## Homo sapiens CCRL2 (C-C chemokine receptor-like 2) [O00421]

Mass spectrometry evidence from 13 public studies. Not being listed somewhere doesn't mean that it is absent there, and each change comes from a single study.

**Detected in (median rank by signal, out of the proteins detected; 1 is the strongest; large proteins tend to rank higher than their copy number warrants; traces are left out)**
- blood [#760 of 3400 (1 study)]
- monocyte-derived macrophages [#2400 of 5100 (2 studies, 1600 to 3200)]
- HUVEC [#3800 of 6000 (1 study)]
- iPSC-derived macrophages [#5900 of 9100 (1 study)]

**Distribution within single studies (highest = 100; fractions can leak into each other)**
- COG-LL-394h cells 100, MOLT-16 cells 90, COG-LL-317 cells 83, P12-ICHIKAWA cells 74, down to DND-41 cells 10
- fractions of MDA-MB-231 cells: small extracellular vesicles 100, large extracellular vesicles 91, motile vesicles 49, blebbisomes 43

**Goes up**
- STM METTL3 inhibitor vs DMSO — cultured human cells — 1.4× (n=4)
- palbociclib (7 days) vs DMSO, in serum-containing medium — human MDA-MB-231 breast cancer cells — 2.5× (n=2)
- palbociclib (7 days) vs DMSO, serum-free medium for the last 24 h — human MDA-MB-231 breast cancer cells — 2× (n=3)
- M1 polarization (LPS + IFN-gamma) vs M2 polarization (IL-4 + IL-13) — in vitro polarized macrophages derived from blood monocytes of healthy donors — 2.2× (n=3)

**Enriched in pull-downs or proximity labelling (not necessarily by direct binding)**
- endocytosed biotinylated capture vs control capture, hypoxia — streptavidin pull-downs from human U87MG glioma cells — quantified only in Endocytosed hypoxia (n=3)

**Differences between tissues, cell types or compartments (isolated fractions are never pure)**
- isolated cerebral vessels vs bulk cortical tissue — cortical brain tissue of healthy adult humans — quantified only in Isolated vessels (n=4)
- HUVECs vs iPSCs — Homo sapiens — quantified only in HUVEC (n=3)
- MoVes vs small EVs — extracellular vesicles from human MDA-MB-231 breast cancer cells — 2× lower (n=3)

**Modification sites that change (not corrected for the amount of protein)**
- S329 phosphorylation (O00421): SCF (8 min) vs untreated — human skin-derived mast cells cultured from skin — 11× higher (n=3)